Title: Atp13a5, Probable cation-transporting ATPase 13A5 in Mus musculus [Q3TYU2]

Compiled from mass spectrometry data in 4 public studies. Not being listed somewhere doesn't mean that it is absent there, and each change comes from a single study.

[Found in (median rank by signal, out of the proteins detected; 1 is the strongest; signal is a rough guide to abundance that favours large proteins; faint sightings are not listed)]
• cerebral microvessels	rank 490 of 2300 (1 study)
• brain endothelial cells	rank 3800 of 6400 (2 studies, 3000 to 4600)

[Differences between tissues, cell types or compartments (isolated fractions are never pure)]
• brain capillary fraction vs whole brain lysate [Mus musculus]: 9.9× higher (n=4)